**PYCARD (PYD and CARD domain containing) in Felis catus**

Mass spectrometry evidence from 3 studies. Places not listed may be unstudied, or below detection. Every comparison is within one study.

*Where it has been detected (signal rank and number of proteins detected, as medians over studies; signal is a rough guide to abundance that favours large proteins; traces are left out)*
  connective tissue	no. 610 of 1800 (1 study)
  renal cortex	no. 810 of 2600 (1 study)
  renal medulla	no. 830 of 2400 (1 study)
  oocytes	no. 1200 of 3200 (1 study)
  skeletal muscle	no. 1400 of 2100 (1 study)